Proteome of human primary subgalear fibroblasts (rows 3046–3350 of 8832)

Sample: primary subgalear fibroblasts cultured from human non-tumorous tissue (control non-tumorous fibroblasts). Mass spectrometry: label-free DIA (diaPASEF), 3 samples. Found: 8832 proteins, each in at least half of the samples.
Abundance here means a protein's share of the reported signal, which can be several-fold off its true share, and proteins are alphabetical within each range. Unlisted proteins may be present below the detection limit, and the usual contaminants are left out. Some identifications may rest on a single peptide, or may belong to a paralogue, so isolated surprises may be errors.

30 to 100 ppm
gene,description
ABHD16A,Phosphatidylserine lipase ABHD16A
ABR,Active breakpoint cluster region-related protein
ACADSB,"Short/branched chain specific acyl-CoA dehydrogenase, mitochondrial"
ADAM12,Disintegrin and metalloproteinase domain-containing protein 12
ADPRS,ADP-ribosylhydrolase ARH3
AGPAT1,1-acyl-sn-glycerol-3-phosphate acyltransferase alpha
AIFM2,Ferroptosis suppressor protein 1
AKT1,RAC-alpha serine/threonine-protein kinase
ANAPC1,Anaphase-promoting complex subunit 1
ANTXR1,Anthrax toxin receptor 1
AP1S2,AP-1 complex subunit sigma-2
APLP2,Amyloid beta precursor like protein 2
APOOL,MICOS complex subunit MIC27
ARFGEF2,Brefeldin A-inhibited guanine nucleotide-exchange protein 2
ARHGEF7,Rho guanine nucleotide exchange factor 7
ARMC1,Armadillo repeat-containing protein 1
ARMC10,Armadillo repeat-containing protein 10
ARMC8,Armadillo repeat-containing protein 8
ARPP19,cAMP-regulated phosphoprotein 19
ARRDC3,Arrestin domain-containing protein 3
ASCC2,Activating signal cointegrator 1 complex subunit 2
ATG5,Autophagy protein 5
ATM,Serine-protein kinase ATM
ATRX,Transcriptional regulator ATRX
BBS1,BBSome complex member BBS1
BCAS2,Pre-mRNA-splicing factor SPF27
BCKDHA,"2-oxoisovalerate dehydrogenase subunit alpha, mitochondrial"
BICRA,BRD4-interacting chromatin-remodeling complex-associated protein
BLTP1,Bridge-like lipid transfer protein family member 1
BPHL,Serine hydrolase BPHL
BRIX1,Ribosome biogenesis protein BRX1 homolog
BZW2,eIF5-mimic protein 1
CC2D1A,Coiled-coil and C2 domain-containing protein 1A
CC2D1B,Coiled-coil and C2 domain-containing protein 1B
CCDC168,Leucine-rich repeat transmembrane protein CCDC168
CCNYL1,Cyclin-Y-like protein 1
CD36,Platelet glycoprotein 4
CD70,CD70 antigen
CDK16,Cyclin-dependent kinase 16
CDK2AP1,Cyclin-dependent kinase 2-associated protein 1
CEP43,Centrosomal protein 43
CERS2,Ceramide synthase 2
CLCN5,H(+)/Cl(-) exchange transporter 5
CLU,Clusterin
CMAS,N-acylneuraminate cytidylyltransferase
COG6,Conserved oligomeric Golgi complex subunit 6
COMMD1,COMM domain-containing protein 1
COMMD2,COMM domain-containing protein 2
COMP,Cartilage oligomeric matrix protein
CPSF7,Cleavage and polyadenylation specificity factor subunit 7
CPT2,"Carnitine O-palmitoyltransferase 2, mitochondrial"
CPZ,Carboxypeptidase Z
CSNK1E,Casein kinase I isoform epsilon
CSNK2A2,Casein kinase II subunit alpha'
CST3,Cystatin-C
CTIF,CBP80/20-dependent translation initiation factor
CUL1,Cullin-1
CUX1,Homeobox protein cut-like 1
CYB5R2,NADH-cytochrome b5 reductase 2
CYRIA,CYFIP-related Rac1 interactor A
DBT,"Lipoamide acyltransferase component of branched-chain alpha-keto acid dehydrogenase complex, mitochondrial"
DDX20,Probable ATP-dependent RNA helicase DDX20
DDX23,Probable ATP-dependent RNA helicase DDX23
DDX42,ATP-dependent RNA helicase DDX42
DEF8,Differentially expressed in FDCP 8 homolog
DFFA,DNA fragmentation factor subunit alpha
DKK1,Dickkopf-related protein 1
DNAH10,Dynein axonemal heavy chain 10
DNAJB2,DnaJ homolog subfamily B member 2
DNAJC2,DnaJ homolog subfamily C member 2
DNAJC7,DnaJ homolog subfamily C member 7
DNM1,Dynamin-1
DPAGT1,UDP-N-acetylglucosamine--dolichyl-phosphate N-acetylglucosaminephosphotransferase
DSG2,Desmoglein-2
EEF2K,Eukaryotic elongation factor 2 kinase
EEFSEC,Selenocysteine-specific elongation factor
EIF4E2,Eukaryotic translation initiation factor 4E type 2
ELAVL2,ELAV-like protein 2
EMILIN2,EMILIN-2
EML3,Echinoderm microtubule-associated protein-like 3
EPB41L1,Band 4.1-like protein 1
EPHB3,Ephrin type-B receptor 3
ERBIN,Erbin
ESRRB,Steroid hormone receptor ERR2
EXOC6,Exocyst complex component 6
EXOSC4,Exosome complex component RRP41
FAT1,Protocadherin Fat 1
FBXW9,F-box/WD repeat-containing protein 9
FECH,"Ferrochelatase, mitochondrial"
FEN1,Flap endonuclease 1
FEZ2,Fasciculation and elongation protein zeta-2
FKBP7,Peptidyl-prolyl cis-trans isomerase FKBP7
FLT4,Vascular endothelial growth factor receptor 3
FMR1,Fragile X messenger ribonucleoprotein 1
FN3K,Fructosamine-3-kinase
FOCAD,Focadhesin
GABARAPL1,Gamma-aminobutyric acid receptor-associated protein-like 1
GALK2,N-acetylgalactosamine kinase
GCK,Hexokinase-4
GCKR,Glucokinase regulatory protein
GEMIN5,Gem-associated protein 5
GLRX5,"Glutaredoxin-related protein 5, mitochondrial"
GNG10,Guanine nucleotide-binding protein G(I)/G(S)/G(O) subunit gamma-10
GNL3,Guanine nucleotide-binding protein-like 3
GOLGA2,Golgin subfamily A member 2
GPALPP1,GPALPP motifs-containing protein 1
GSDMD,Gasdermin-D
GSTT2/GSTT2B,Glutathione S-transferase theta-2
HABP4,Intracellular hyaluronan-binding protein 4
HDDC3,"Guanosine-3',5'-bis(diphosphate) 3'-pyrophosphohydrolase MESH1"
HDHD5,Haloacid dehalogenase-like hydrolase domain-containing 5
HINT1,Adenosine 5'-monophosphoramidase HINT1
HOMER3,Homer protein homolog 3
HRAS,GTPase HRas
HS2ST1,Heparan sulfate 2-O-sulfotransferase 1
HSPA4L,Heat shock 70 kDa protein 4L
HSPB7,Heat shock protein beta-7
HTT,Huntingtin
ICMT,Protein-S-isoprenylcysteine O-methyltransferase
IGF2,Insulin-like growth factor 2
IRF3,Interferon regulatory factor 3
ISCU,Iron-sulfur cluster assembly enzyme ISCU
ITSN1,Intersectin-1
JAGN1,Protein jagunal homolog 1
KDELR3,ER lumen protein-retaining receptor 3
KIF2A,Kinesin-like protein KIF2A
KIRREL1,Kin of IRRE-like protein 1
KPNA1,Importin subunit alpha-5
LANCL2,LanC-like protein 2
LARP6,La-related protein 6
LLGL1,Lethal(2) giant larvae protein homolog 1
LPCAT1,Lysophosphatidylcholine acyltransferase 1
LRIF1,Ligand-dependent nuclear receptor-interacting factor 1
LRP10,Low-density lipoprotein receptor-related protein 10
LRRC8A,Volume-regulated anion channel subunit LRRC8A
LSM6,U6 snRNA-associated Sm-like protein LSm6
M6PR,Cation-dependent mannose-6-phosphate receptor
MACROD1,ADP-ribose glycohydrolase MACROD1
MAK16,Protein MAK16 homolog
MALT1,Mucosa-associated lymphoid tissue lymphoma translocation protein 1
MAPK10,Mitogen-activated protein kinase 10
MCCC1,"Methylcrotonoyl-CoA carboxylase subunit alpha, mitochondrial"
MEDAG,Mesenteric estrogen-dependent adipogenesis protein
METAP1,Methionine aminopeptidase 1
METTL13,eEF1A lysine and N-terminal methyltransferase
MFN2,Mitofusin-2
MFSD5,Molybdate-anion transporter
MICALL1,MICAL-like protein 1
MINDY3,Ubiquitin carboxyl-terminal hydrolase MINDY-3
MIPEP,Mitochondrial intermediate peptidase
MPHOSPH8,M-phase phosphoprotein 8
MPV17,Mitochondrial inner membrane protein Mpv17
MRPL16,Large ribosomal subunit protein uL16m
MRPL39,Large ribosomal subunit protein mL39
MRPL4,Large ribosomal subunit protein uL4m
MRPS5,Small ribosomal subunit protein uS5m
MTM1,Myotubularin
MTMR14,"Phosphatidylinositol-3,5-bisphosphate 3-phosphatase MTMR14"
MTMR9,Myotubularin-related protein 9
MYCBP2,E3 ubiquitin-protein ligase MYCBP2
MYO18A,Unconventional myosin-XVIIIa
NAT10,RNA cytidine acetyltransferase
NCALD,Neurocalcin-delta
NCOA4,Nuclear receptor coactivator 4
NDUFA11,NADH dehydrogenase [ubiquinone] 1 alpha subcomplex subunit 11
NDUFA3,NADH dehydrogenase [ubiquinone] 1 alpha subcomplex subunit 3
NFU1,"NFU1 iron-sulfur cluster scaffold homolog, mitochondrial"
NGDN,Neuroguidin
NGLY1,Peptide-N(4)-(N-acetyl-beta-glucosaminyl)asparagine amidase
NIFK,MKI67 FHA domain-interacting nucleolar phosphoprotein
NMD3,60S ribosomal export protein NMD3
NOP2,28S rRNA (cytosine(4447)-C(5))-methyltransferase
NTAN1,Protein N-terminal asparagine amidohydrolase
NUB1,NEDD8 ultimate buster 1
NUP43,Nucleoporin Nup43
NUP50,Nuclear pore complex protein Nup50
NUP85,Nuclear pore complex protein Nup85
OCRL,Inositol polyphosphate 5-phosphatase OCRL
OGFR,Opioid growth factor receptor
OSBPL10,Oxysterol-binding protein-related protein 10
OSBPL3,Oxysterol-binding protein-related protein 3
OVCA2,Esterase OVCA2
PAF1,RNA polymerase II-associated factor 1 homolog
PCBD2,Pterin-4-alpha-carbinolamine dehydratase 2
PCBP3,Poly(rC)-binding protein 3
PDE12,"2',5'-phosphodiesterase 12"
PDHX,"Pyruvate dehydrogenase protein X component, mitochondrial"
PDP1,"[Pyruvate dehydrogenase [acetyl-transferring]]-phosphatase 1, mitochondrial"
PDZD8,PDZ domain-containing protein 8
PEAK1,Inactive tyrosine-protein kinase PEAK1
PEX19,Peroxisomal biogenesis factor 19
PEX5,Peroxisomal targeting signal 1 receptor
PGM2L1,"Glucose 1,6-bisphosphate synthase"
PGP,Glycerol-3-phosphate phosphatase
PIGK,GPI-anchor transamidase
PIGO,"GPI ethanolamine phosphate transferase 3, catalytic subunit"
PIK3R4,Phosphoinositide 3-kinase regulatory subunit 4
PIP5K1C,Phosphatidylinositol 4-phosphate 5-kinase type-1 gamma
PIWIL2,Piwi-like protein 2
PLCG1,"1-phosphatidylinositol 4,5-bisphosphate phosphodiesterase gamma-1"
POLDIP3,Polymerase delta-interacting protein 3
PPID,Peptidyl-prolyl cis-trans isomerase D
PPM1B,Protein phosphatase 1B
PRKCA,Protein kinase C alpha type
PRKD1,Serine/threonine-protein kinase D1
PRP4K,Serine/threonine-protein kinase PRP4 homolog
PRPF4,U4/U6 small nuclear ribonucleoprotein Prp4
PTDSS1,Phosphatidylserine synthase 1
PTEN,"Phosphatidylinositol 3,4,5-trisphosphate 3-phosphatase and dual-specificity protein phosphatase PTEN"
PTPMT1,Phosphatidylglycerophosphatase and protein-tyrosine phosphatase 1
PUS1,Pseudouridylate synthase 1 homolog
PYCR3,Pyrroline-5-carboxylate reductase 3
RAB12,Ras-related protein Rab-12
RAB27A,Ras-related protein Rab-27A
RAB29,Ras-related protein Rab-7L1
RAB4B,Ras-related protein Rab-4B
RALGPS2,Ras-specific guanine nucleotide-releasing factor RalGPS2
RANBP2,E3 SUMO-protein ligase RanBP2
RANBP3,Ran-binding protein 3
RBCK1,RanBP-type and C3HC4-type zinc finger-containing protein 1
RBPJ,Recombining binding protein suppressor of hairless
RHBDF1,Inactive rhomboid protein 1
RIPK1,Receptor-interacting serine/threonine-protein kinase 1
RNF114,E3 ubiquitin-protein ligase RNF114
RNF139,E3 ubiquitin-protein ligase RNF139
RPP30,Ribonuclease P protein subunit p30
RPS6KA4,Ribosomal protein S6 kinase alpha-4
RRP12,RRP12-like protein
RRP1B,Ribosomal RNA processing protein 1 homolog B
RTL8A,Retrotransposon Gag-like protein 8A
SAMD4B,Protein Smaug homolog 2
SCAMP2,Secretory carrier-associated membrane protein 2
SCFD2,Sec1 family domain-containing protein 2
SCYL2,SCY1-like protein 2
SDHD,"Succinate dehydrogenase [ubiquinone] cytochrome b small subunit, mitochondrial"
SERPINE1,Plasminogen activator inhibitor 1
SIDT2,SID1 transmembrane family member 2
SIRT3,"NAD-dependent protein deacetylase sirtuin-3, mitochondrial"
SKIC8,Superkiller complex protein 8
SLC38A10,Solute carrier family 38 member 10
SLC6A6,Sodium- and chloride-dependent taurine transporter
SLC9A1,Sodium/hydrogen exchanger 1
SMARCC1,SWI/SNF complex subunit SMARCC1
SMPD1,Sphingomyelin phosphodiesterase
SNAP29,Synaptosomal-associated protein 29
SOAT1,Sterol O-acyltransferase 1
SPCS1,Signal peptidase complex subunit 1
SPECC1L,Cytospin-A
SRPK2,SRSF protein kinase 2
SRXN1,Sulfiredoxin-1
STARD9,StAR-related lipid transfer protein 9
STEAP2,Metalloreductase STEAP2
STK10,Serine/threonine-protein kinase 10
STK25,Serine/threonine-protein kinase 25
STK38,Serine/threonine-protein kinase 38
STS,Steryl-sulfatase
SUMO1,Small ubiquitin-related modifier 1
SUPT5H,Transcription elongation factor SPT5
SYMPK,Symplekin
SYNC,Syncoilin
SYNE1,Nesprin-1
TAOK1,Serine/threonine-protein kinase TAO1
TBC1D23,TBC1 domain family member 23
TBL3,Transducin beta-like protein 3
TCP11L1,T-complex protein 11-like protein 1
THOC1,THO complex subunit 1
THOC6,THO complex subunit 6
TIMM23,Mitochondrial import inner membrane translocase subunit Tim23
TIMMDC1,"Complex I assembly factor TIMMDC1, mitochondrial"
TM9SF1,Transmembrane 9 superfamily member 1
TMEM201,Transmembrane protein 201
TMEM38B,Trimeric intracellular cation channel type B
TMOD2,Tropomodulin-2
TMSB4X,Thymosin beta-4
TNS2,Tensin-2
TOMM5,Mitochondrial import receptor subunit TOM5 homolog
TOP1,DNA topoisomerase 1
TRA2A,Transformer-2 protein homolog alpha
TRAF2,TNF receptor-associated factor 2
TRAPPC13,Trafficking protein particle complex subunit 13
TRAPPC8,Trafficking protein particle complex subunit 8
TRIM71,E3 ubiquitin-protein ligase TRIM71
TRIP4,Activating signal cointegrator 1
TRMT10C,tRNA methyltransferase 10 homolog C
TSC22D2,TSC22 domain family protein 2
TTC13,Tetratricopeptide repeat protein 13
UBE2G1,Ubiquitin-conjugating enzyme E2 G1
UBE2O,(E3-independent) E2 ubiquitin-conjugating enzyme
UBE2R2,Ubiquitin-conjugating enzyme E2 R2
UBP1,Upstream-binding protein 1
UBTD2,Ubiquitin domain-containing protein 2
UBXN7,UBX domain-containing protein 7
UFSP2,Ufm1-specific protease 2
URI1,Unconventional prefoldin RPB5 interactor 1
URM1,Ubiquitin-related modifier 1
USP10,Ubiquitin carboxyl-terminal hydrolase 10
USP4,Ubiquitin carboxyl-terminal hydrolase 4
VIPAS39,Spermatogenesis-defective protein 39 homolog
VPS52,Vacuolar protein sorting-associated protein 52 homolog
VPS8,Vacuolar protein sorting-associated protein 8 homolog
WDR81,WD repeat-containing protein 81
XPC,DNA repair protein complementing XP-C cells
XPNPEP3,Xaa-Pro aminopeptidase 3
YIF1A,Protein YIF1A
ZNF638,Zinc finger protein 638